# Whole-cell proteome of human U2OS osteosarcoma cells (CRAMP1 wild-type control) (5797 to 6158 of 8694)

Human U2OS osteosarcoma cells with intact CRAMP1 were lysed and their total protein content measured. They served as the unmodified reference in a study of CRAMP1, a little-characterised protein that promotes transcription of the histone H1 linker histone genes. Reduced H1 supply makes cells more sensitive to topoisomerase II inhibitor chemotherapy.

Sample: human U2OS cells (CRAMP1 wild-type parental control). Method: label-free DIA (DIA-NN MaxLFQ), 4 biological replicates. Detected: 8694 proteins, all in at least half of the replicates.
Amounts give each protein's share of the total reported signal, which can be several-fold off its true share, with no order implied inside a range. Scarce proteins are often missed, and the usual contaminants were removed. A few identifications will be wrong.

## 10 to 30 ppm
gene	protein id	name
ABL2	P42684	Tyrosine-protein kinase ABL2
ACOT11	Q8WXI4	Acyl-coenzyme A thioesterase 11
ACP6	Q9NPH0	Lysophosphatidic acid phosphatase type 6
ACYP2	P14621	Acylphosphatase-2
AKAP1	Q92667	A-kinase anchor protein 1, mitochondrial
AKAP17A	Q02040	A-kinase anchor protein 17A
AKTIP	Q9H8T0	AKT-interacting protein
AMACR	Q9UHK6	Alpha-methylacyl-CoA racemase
ANKIB1	Q9P2G1	Ankyrin repeat and IBR domain-containing protein 1
ANTKMT	Q9BQD7	Adenine nucleotide translocase lysine N-methyltransferase
AP4B1	Q9Y6B7	AP-4 complex subunit beta-1
AP4M1	O00189	AP-4 complex subunit mu-1
APLP2	Q06481	Amyloid beta precursor like protein 2
ASPHD2	Q6ICH7	Aspartate beta-hydroxylase domain-containing protein 2
ATF7IP	Q6VMQ6	Activating transcription factor 7-interacting protein 1
ATP11C	Q8NB49	Phospholipid-transporting ATPase IG
ATRIP	Q8WXE1	ATR-interacting protein
AVEN	Q9NQS1	Cell death regulator Aven
B4GALNT1	Q00973	Beta-1,4 N-acetylgalactosaminyltransferase 1
BIRC2	Q13490	Baculoviral IAP repeat-containing protein 2
BLOC1S2	Q6QNY1	Biogenesis of lysosome-related organelles complex 1 subunit 2
BNIP3L	O60238	BCL2/adenovirus E1B 19 kDa protein-interacting protein 3-like
BRMS1L	Q5PSV4	Breast cancer metastasis-suppressor 1-like protein
BTBD1	Q9H0C5	BTB/POZ domain-containing protein 1
CA12	O43570	Carbonic anhydrase 12
CAB39L	Q9H9S4	Calcium-binding protein 39-like
CACTIN	Q8WUQ7	Splicing factor Cactin
CAMKK2	Q96RR4	Calcium/calmodulin-dependent protein kinase kinase 2
CARD19	Q96LW7	Caspase recruitment domain-containing protein 19
CBX3	Q13185	Chromobox protein homolog 3
CCDC127	Q96BQ5	Coiled-coil domain-containing protein 127
CCND3	P30281	G1/S-specific cyclin-D3
CCP110	O43303	Centriolar coiled-coil protein of 110 kDa
CDC42BPA	Q5VT25	Serine/threonine-protein kinase MRCK alpha
CDCA8	Q53HL2	Borealin
CEP170B	Q9Y4F5	Centrosomal protein of 170 kDa protein B
CERCAM	Q5T4B2	Inactive glycosyltransferase 25 family member 3
CHAC2	Q8WUX2	Glutathione-specific gamma-glutamylcyclotransferase 2
CHAF1A	Q13111	Chromatin assembly factor 1 subunit A
CHD7	Q9P2D1	Chromodomain-helicase-DNA-binding protein 7
CHLSN	Q9BRJ6	Protein cholesin
CLK2	P49760	Dual specificity protein kinase CLK2
CNRIP1	Q96F85	CB1 cannabinoid receptor-interacting protein 1
COG7	P83436	Conserved oligomeric Golgi complex subunit 7
COX19	Q49B96	Cytochrome c oxidase assembly protein COX19
CPQ	Q9Y646	Carboxypeptidase Q
CPSF4	O95639	Cleavage and polyadenylation specificity factor subunit 4
CREG1	O75629	Protein CREG1
CROT	Q9UKG9	Peroxisomal carnitine O-octanoyltransferase
CST3	P01034	Cystatin-C
CTDSPL2	Q05D32	CTD small phosphatase-like protein 2
CXXC1	Q9P0U4	CXXC-type zinc finger protein 1
CYB5R4	Q7L1T6	Cytochrome b5 reductase 4
DAXX	Q9UER7	Death domain-associated protein 6
DHX33	Q9H6R0	ATP-dependent RNA helicase DHX33
ECT2	Q9H8V3	Protein ECT2
ELF1	P32519	ETS-related transcription factor Elf-1
ENTPD5	O75356	Nucleoside diphosphate phosphatase ENTPD5
EPG5	Q9HCE0	Ectopic P granules protein 5 homolog
ETNK2	Q9NVF9	Ethanolamine kinase 2
EXT1	Q16394	Exostosin-1
FAM83H	Q6ZRV2	Protein FAM83H
FAM8A1	Q9UBU6	Protein FAM8A1
FBXO11	Q86XK2	F-box only protein 11
FBXO38	Q6PIJ6	F-box only protein 38
FBXW5	Q969U6	F-box/WD repeat-containing protein 5
FDX2	Q6P4F2	Ferredoxin-2, mitochondrial
FGD4	Q96M96	FYVE, RhoGEF and PH domain-containing protein 4
FOXM1	Q08050	Forkhead box protein M1
GAK	O14976	Cyclin-G-associated kinase
GALNT1	Q10472	Polypeptide N-acetylgalactosaminyltransferase 1
GBA2	Q9HCG7	Non-lysosomal glucosylceramidase
GET1	O00258	Guided entry of tail-anchored proteins factor 1
GLCE	O94923	D-glucuronyl C5-epimerase
GORASP1	Q9BQQ3	Golgi reassembly-stacking protein 1
GPATCH1	Q9BRR8	G patch domain-containing protein 1
GTPBP6	O43824	Putative GTP-binding protein 6
HELB	Q8NG08	DNA helicase B
HENMT1	Q5T8I9	Small RNA 2'-O-methyltransferase
HIVEP1	P15822	Zinc finger protein 40
IBTK	Q9P2D0	Inhibitor of Bruton tyrosine kinase
INTS8	Q75QN2	Integrator complex subunit 8
KDM8	Q8N371	Bifunctional peptidase and arginyl-hydroxylase JMJD5
KLHL25	Q9H0H3	Kelch-like protein 25
KLHL5	Q96PQ7	Kelch-like protein 5
KNOP1	Q1ED39	Lysine-rich nucleolar protein 1
LDLRAP1	Q5SW96	Low density lipoprotein receptor adapter protein 1
LRRFIP2	Q9Y608	Leucine-rich repeat flightless-interacting protein 2
LYSMD1	Q96S90	LysM and putative peptidoglycan-binding domain-containing protein 1
MAP2	P11137	Microtubule-associated protein 2
MAP4K3	Q8IVH8	Mitogen-activated protein kinase kinase kinase kinase 3
MAPK12	P53778	Mitogen-activated protein kinase 12
MARF1	Q9Y4F3	Meiosis regulator and mRNA stability factor 1
MAX	P61244	Protein max
MED4	Q9NPJ6	Mediator of RNA polymerase II transcription subunit 4
METTL21A	Q8WXB1	Protein N-lysine methyltransferase METTL21A
MFHAS1	Q9Y4C4	Malignant fibrous histiocytoma-amplified sequence 1
MIER1	Q8N108	Mesoderm induction early response protein 1
MIF4GD	A9UHW6	MIF4G domain-containing protein
MLYCD	O95822	Malonyl-CoA decarboxylase, mitochondrial
MMAB	Q96EY8	Corrinoid adenosyltransferase MMAB
MON1B	Q7L1V2	Vacuolar fusion protein MON1 homolog B
MRPL52	Q86TS9	Large ribosomal subunit protein mL52
MTRF1L	Q9UGC7	Peptide chain release factor 1-like, mitochondrial
MTSS2	Q765P7	Protein MTSS 2
NAA16	Q6N069	N-alpha-acetyltransferase 16, NatA auxiliary subunit
NAA80	Q93015	N-alpha-acetyltransferase 80
NCOA6	Q14686	Nuclear receptor coactivator 6
NEO1	Q92859	Neogenin
NFAT5	O94916	Nuclear factor of activated T-cells 5
NFIC	P08651	Nuclear factor 1 C-type
NKTR	P30414	NK-tumor recognition protein
NSMCE1	Q8WV22	Non-structural maintenance of chromosomes element 1 homolog
NTAQ1	Q96HA8	Protein N-terminal glutamine amidohydrolase
NUCKS1	Q9H1E3	Nuclear ubiquitous casein and cyclin-dependent kinase substrate 1
NUP42	O15504	Nucleoporin NUP42
OTUD5	Q96G74	OTU domain-containing protein 5
PAK1IP1	Q9NWT1	p21-activated protein kinase-interacting protein 1
PAQR7	Q86WK9	Membrane progestin receptor alpha
PDE4DIP	Q5VU43	Myomegalin
PHF12	Q96QT6	PHD finger protein 12
PHTF2	Q8N3S3	Protein PHTF2
PIGQ	Q9BRB3	Phosphatidylinositol N-acetylglucosaminyltransferase subunit Q
PNKD	Q8N490	Probable thioesterase PNKD
POLL	Q9UGP5	DNA polymerase lambda
POLR1B	Q9H9Y6	DNA-directed RNA polymerase I subunit RPA2
POLR3G	O15318	DNA-directed RNA polymerase III subunit RPC7
PPP1CC	P36873	Serine/threonine-protein phosphatase PP1-gamma catalytic subunit
PPP1R11	O60927	E3 ubiquitin-protein ligase PPP1R11
PPP1R37	O75864	Protein phosphatase 1 regulatory subunit 37
PPP3CC	P48454	Serine/threonine-protein phosphatase 2B catalytic subunit gamma isoform
PRELID1	Q9Y255	PRELI domain-containing protein 1, mitochondrial
PRKCI	P41743	Protein kinase C iota type
PSTPIP2	Q9H939	Proline-serine-threonine phosphatase-interacting protein 2
PTPRJ	Q12913	Receptor-type tyrosine-protein phosphatase eta
PUDP	Q08623	Pseudouridine-5'-phosphatase
R3HCC1L	Q7Z5L2	Coiled-coil domain-containing protein R3HCC1L
RAB30	Q15771	Ras-related protein Rab-30
RABEP2	Q9H5N1	Rab GTPase-binding effector protein 2
RAD17	O75943	Cell cycle checkpoint protein RAD17
RAD51B	O15315	DNA repair protein RAD51 homolog 2
RBM7	Q9Y580	RNA-binding protein 7
RERE	Q9P2R6	Arginine-glutamic acid dipeptide repeats protein
RHBDF2	Q6PJF5	Inactive rhomboid protein 2
RNF138	Q8WVD3	E3 ubiquitin-protein ligase RNF138
ROGDI	Q9GZN7	Protein rogdi homolog
RPUSD1	Q9UJJ7	RNA pseudouridylate synthase domain-containing protein 1
RRAD	P55042	GTP-binding protein RAD
RSBN1L	Q6PCB5	Lysine-specific demethylase RSBN1L
RSRC1	Q96IZ7	Serine/Arginine-related protein 53
RUFY1	Q96T51	RUN and FYVE domain-containing protein 1
RUSC1	Q9BVN2	AP-4 complex accessory subunit RUSC1
SETD1A	O15047	Histone-lysine N-methyltransferase SETD1A
SFXN5	Q8TD22	Sideroflexin-5
SGCE	O43556	Epsilon-sarcoglycan
SIDT2	Q8NBJ9	SID1 transmembrane family member 2
SINHCAF	Q9NP50	SIN3-HDAC complex-associated factor
SLC1A3	P43003	Excitatory amino acid transporter 1
SLC25A20	O43772	Mitochondrial carnitine/acylcarnitine carrier protein
SLC41A1	Q8IVJ1	Solute carrier family 41 member 1
SLC4A2	P04920	Anion exchange protein 2
SLC6A6	P31641	Sodium- and chloride-dependent taurine transporter
SLC9A8	Q9Y2E8	Sodium/hydrogen exchanger 8
SMCR8	Q8TEV9	Guanine nucleotide exchange protein SMCR8
SNRPC	P09234	U1 small nuclear ribonucleoprotein C
SNX7	Q9UNH6	Sorting nexin-7
SP1	P08047	Transcription factor Sp1
STARD4	Q96DR4	StAR-related lipid transfer protein 4
STK26	Q9P289	Serine/threonine-protein kinase 26
STK33	Q9BYT3	Serine/threonine-protein kinase 33
STRADA	Q7RTN6	STE20-related kinase adapter protein alpha
TAMM41	Q96BW9	Phosphatidate cytidylyltransferase, mitochondrial
TANK	Q92844	TRAF family member-associated NF-kappa-B activator
TBPL1	P62380	TATA box-binding protein-like 1
TCIRG1	Q13488	V-type proton ATPase 116 kDa subunit a 3
TECPR2	O15040	Tectonin beta-propeller repeat-containing protein 2
THEM4	Q5T1C6	Acyl-coenzyme A thioesterase THEM4
THOC7	Q6I9Y2	THO complex subunit 7
TIMM8B	Q9Y5J9	Mitochondrial import inner membrane translocase subunit Tim8 B
TMEM131	Q92545	Transmembrane protein 131
TMEM131L	A2VDJ0	Transmembrane protein 131-like
TMEM160	Q9NX00	Transmembrane protein 160
TMEM38B	Q9NVV0	Trimeric intracellular cation channel type B
TMF1	P82094	TATA element modulatory factor
TNFAIP3	P21580	Tumor necrosis factor alpha-induced protein 3
TNRC6A	Q8NDV7	Trinucleotide repeat-containing gene 6A protein
TRAPPC10	P48553	Trafficking protein particle complex subunit 10
TRAPPC13	A5PLN9	Trafficking protein particle complex subunit 13
TRNAU1AP	Q9NX07	tRNA selenocysteine 1-associated protein 1
TRPS1	Q9UHF7	Zinc finger transcription factor Trps1
TVP23C/TVP23B	Q96ET8	Golgi apparatus membrane protein TVP23 homolog C
UBXN2B	Q14CS0	UBX domain-containing protein 2B
UCKL1	Q9NWZ5	Uridine-cytidine kinase-like 1
USF2	Q15853	Upstream stimulatory factor 2
USP33	Q8TEY7	Ubiquitin carboxyl-terminal hydrolase 33
USP36	Q9P275	Ubiquitin carboxyl-terminal hydrolase 36
VCF1	Q969W3	Protein VCF1
VPS28	Q9UK41	Vacuolar protein sorting-associated protein 28 homolog
WDR19	Q8NEZ3	WD repeat-containing protein 19
WDR44	Q5JSH3	WD repeat-containing protein 44
WRN	Q14191	Bifunctional 3'-5' exonuclease/ATP-dependent helicase WRN
WWC2	Q6AWC2	Protein WWC2
ZBTB40	Q9NUA8	Zinc finger and BTB domain-containing protein 40
ZNF574	Q6ZN55	Zinc finger protein 574

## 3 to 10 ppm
symbol	protein id	description
AAMP	Q13685	Angio-associated migratory cell protein
AATF	Q9NY61	Protein AATF
ADCY3	O60266	Adenylate cyclase type 3
AIF1L	Q9BQI0	Allograft inflammatory factor 1-like
ANKRD2	Q9GZV1	Ankyrin repeat domain-containing protein 2
ARHGAP21	Q5T5U3	Rho GTPase-activating protein 21
ARIH2	O95376	E3 ubiquitin-protein ligase ARIH2
ARL4C	P56559	ADP-ribosylation factor-like protein 4C
ARSB	P15848	Arylsulfatase B
ASB3	Q9Y575	Ankyrin repeat and SOCS box protein 3
ATG2B	Q96BY7	Autophagy-related protein 2 homolog B
BACH1	O14867	Transcription regulator protein BACH1
BAG5	Q9UL15	BAG family molecular chaperone regulator 5
BCAR3	O75815	Breast cancer anti-estrogen resistance protein 3
BCL7A	Q4VC05	B-cell CLL/lymphoma 7 protein family member A
BICD1	Q96G01	Protein bicaudal D homolog 1
BRAF	P15056	Serine/threonine-protein kinase B-raf
BTRC	Q9Y297	F-box/WD repeat-containing protein 1A
C19orf12	Q9NSK7	Protein C19orf12
C1D	Q13901	Nuclear nucleic acid-binding protein C1D
CD151	P48509	CD151 antigen
CDK10	Q15131	Cyclin-dependent kinase 10
CDK5RAP2	Q96SN8	CDK5 regulatory subunit-associated protein 2
CDKN2C	P42773	Cyclin-dependent kinase 4 inhibitor C
CENPO	Q9BU64	Centromere protein O
CENPQ	Q7L2Z9	Centromere protein Q
CENPX	A8MT69	Centromere protein X
CEP131	Q9UPN4	Centrosomal protein of 131 kDa
CFAP298	P57076	Cilia- and flagella-associated protein 298
CGN	Q9P2M7	Cingulin
CTDSP1	Q9GZU7	Carboxy-terminal domain RNA polymerase II polypeptide A small phosphatase 1
DAB2IP	Q5VWQ8	Disabled homolog 2-interacting protein
DAZAP1	Q96EP5	DAZ-associated protein 1
DGCR8	Q8WYQ5	Microprocessor complex subunit DGCR8
DHX34	Q14147	Probable ATP-dependent RNA helicase DHX34
DIPK2A	Q8NDZ4	Divergent protein kinase domain 2A
DLG5	Q8TDM6	Disks large homolog 5
DNAAF2	Q9NVR5	Protein kintoun
DSP	P15924	Desmoplakin
EXTL3	O43909	Exostosin-like 3
FBXL15	Q9H469	F-box/LRR-repeat protein 15
FBXO17	Q96EF6	F-box only protein 17
FIG4	Q92562	Polyphosphoinositide phosphatase
FPGT	O14772	Fucose-1-phosphate guanylyltransferase
GALNT6	Q8NCL4	Polypeptide N-acetylgalactosaminyltransferase 6
GDPGP1	Q6ZNW5	GDP-D-glucose phosphorylase 1
GMNN	O75496	Geminin
GPATCH4	Q5T3I0	G patch domain-containing protein 4
GPR108	Q9NPR9	Protein GPR108
GPR39	O43194	G-protein coupled receptor 39
GPR89A/GPR89B	B7ZAQ6	Golgi pH regulator A
GRK6	P43250	G protein-coupled receptor kinase 6
HAUS2	Q9NVX0	HAUS augmin-like complex subunit 2
HECTD2	Q5U5R9	Probable E3 ubiquitin-protein ligase HECTD2
HMG20A	Q9NP66	High mobility group protein 20A
ICE2	Q659A1	Little elongation complex subunit 2
INIP	Q9NRY2	SOSS complex subunit C
INTS15	Q96N11	Integrator complex subunit 15
IQSEC2	Q5JU85	IQ motif and SEC7 domain-containing protein 2
KIF18A	Q8NI77	Kinesin-like protein KIF18A
LENG8	Q96PV6	Leukocyte receptor cluster member 8
LGMN	Q99538	Legumain
LMF2	Q9BU23	Lipase maturation factor 2
LOXL4	Q96JB6	Lysyl oxidase homolog 4
LRRC8D	Q7L1W4	Volume-regulated anion channel subunit LRRC8D
MAOB	P27338	Amine oxidase [flavin-containing] B
MCRIP2	Q9BUT9	MAPK regulated corepressor interacting protein 2
MECP2	P51608	Methyl-CpG-binding protein 2
MEF2D	Q14814	Myocyte-specific enhancer factor 2D
MLXIP	Q9HAP2	MLX-interacting protein
MNT	Q99583	Max-binding protein MNT
MT-ND2	P03891	NADH-ubiquinone oxidoreductase chain 2
MTO1	Q9Y2Z2	5-taurinomethyluridine-[tRNA] synthase subunit MTO1, mitochondrial
MYORG	Q6NSJ0	Myogenesis-regulating glycosidase
NLGN2	Q8NFZ4	Neuroligin-2
NR2C1	P13056	Nuclear receptor subfamily 2 group C member 1
NRDE2	Q9H7Z3	Nuclear exosome regulator NRDE2
NUDT4	Q9NZJ9	Diphosphoinositol polyphosphate phosphohydrolase 2
NUDT6	P53370	Nucleoside diphosphate-linked moiety X motif 6
NUS1	Q96E22	Dehydrodolichyl diphosphate synthase complex subunit NUS1
NVL	O15381	Nuclear valosin-containing protein-like
OGFOD1	Q8N543	Prolyl 3-hydroxylase OGFOD1
OSMR	Q99650	Oncostatin-M-specific receptor subunit beta
PBLD	P30039	Phenazine biosynthesis-like domain-containing protein
PEX1	O43933	Peroxisomal ATPase PEX1
PEX6	Q13608	Peroxisomal ATPase PEX6
PHF5A	Q7RTV0	PHD finger-like domain-containing protein 5A
PLEKHG2	Q9H7P9	Pleckstrin homology domain-containing family G member 2
PLEKHM2	Q8IWE5	Pleckstrin homology domain-containing family M member 2
POLR3D	P05423	DNA-directed RNA polymerase III subunit RPC4
RABGAP1L	Q5R372	Rab GTPase-activating protein 1-like
RAD54L2	Q9Y4B4	Helicase ARIP4
RBM12B	Q8IXT5	RNA-binding protein 12B
RBMXL2	O75526	RNA-binding motif protein, X-linked-like-2
RBPMS	Q93062	RNA-binding protein with multiple splicing
RBSN	Q9H1K0	Rabenosyn-5
RHPN2	Q8IUC4	Rhophilin-2
RIOK2	Q9BVS4	Serine/threonine-protein kinase RIO2
RPS27L	Q71UM5	Ribosomal protein eS27-like
RTF2	Q9BY42	Replication termination factor 2
SALL2	Q9Y467	Sal-like protein 2
SAP30	O75446	Histone deacetylase complex subunit SAP30
SARAF	Q96BY9	Store-operated calcium entry-associated regulatory factor
SCML2	Q9UQR0	Sex comb on midleg-like protein 2
SDE2	Q6IQ49	Splicing regulator SDE2
SECISBP2L	Q93073	Selenocysteine insertion sequence-binding protein 2-like
SEMA4C	Q9C0C4	Semaphorin-4C
SEPTIN14P20	C0HM01	Putative RNA-binding regulatory peptide
SIAE	Q9HAT2	Sialate O-acetylesterase
SIPA1L1	O43166	Signal-induced proliferation-associated 1-like protein 1
SLC17A5	Q9NRA2	Sialin
SLC23A2	Q9UGH3	Solute carrier family 23 member 2
SLC25A33	Q9BSK2	Solute carrier family 25 member 33
SLC30A5	Q8TAD4	Proton-coupled zinc antiporter SLC30A5
SLC35F6	Q8N357	Solute carrier family 35 member F6
SMG6	Q86US8	Telomerase-binding protein EST1A
SNX33	Q8WV41	Sorting nexin-33
SPHK2	Q9NRA0	Sphingosine kinase 2
SSH1	Q8WYL5	Protein phosphatase Slingshot homolog 1
STEAP2	Q8NFT2	Metalloreductase STEAP2
STK17B	O94768	Serine/threonine-protein kinase 17B
STYX	Q8WUJ0	Serine/threonine/tyrosine-interacting protein
SUMO3	P55854	Small ubiquitin-related modifier 3
SUOX	P51687	Sulfite oxidase, mitochondrial
SV2A	Q7L0J3	Synaptic vesicle glycoprotein 2A
TAPT1	Q6NXT6	Transmembrane anterior posterior transformation protein 1 homolog
TAX1BP1	Q86VP1	Tax1-binding protein 1
TEX2	Q8IWB9	Testis-expressed protein 2
TFDP1	Q14186	Transcription factor Dp-1
TMEM177	Q53S58	Transmembrane protein 177
TMEM63B	Q5T3F8	Mechanosensitive cation channel TMEM63B
TMOD1	P28289	Tropomodulin-1
TRPM7	Q96QT4	Transient receptor potential cation channel subfamily M member 7
TSTD2	Q5T7W7	Thiosulfate sulfurtransferase/rhodanese-like domain-containing protein 2
TTC17	Q96AE7	Tetratricopeptide repeat protein 17
TTC21B	Q7Z4L5	Tetratricopeptide repeat protein 21B
UQCC6	Q69YU5	Ubiquinol-cytochrome c reductase complex assembly factor 6
USP37	Q86T82	Ubiquitin carboxyl-terminal hydrolase 37
VPS13D	Q5THJ4	Intermembrane lipid transfer protein VPS13D
VRK3	Q8IV63	Serine/threonine-protein kinase VRK3
WDR46	O15213	WD repeat-containing protein 46
WDR47	O94967	WD repeat-containing protein 47
WDSUB1	Q8N9V3	WD repeat, SAM and U-box domain-containing protein 1
WDTC1	Q8N5D0	WD and tetratricopeptide repeats protein 1
WWOX	Q9NZC7	WW domain-containing oxidoreductase
YY2	O15391	Transcription factor YY2
ZBED1	O96006	E3 SUMO-protein ligase ZBED1
ZC3H8	Q8N5P1	Zinc finger CCCH domain-containing protein 8
ZCCHC2	Q9C0B9	Zinc finger CCHC domain-containing protein 2
ZDHHC12	Q96GR4	Palmitoyltransferase ZDHHC12
ZDHHC13	Q8IUH4	Palmitoyltransferase ZDHHC13
ZFYVE21	Q9BQ24	Zinc finger FYVE domain-containing protein 21
ZGPAT	Q8N5A5	Zinc finger CCCH-type with G patch domain-containing protein
ZKSCAN1	P17029	Zinc finger protein with KRAB and SCAN domains 1
ZNF284	Q2VY69	Zinc finger protein 284
ZNF451	Q9Y4E5	E3 SUMO-protein ligase ZNF451
ZNF592	Q92610	Zinc finger protein 592
ZNF629	Q9UEG4	Zinc finger protein 629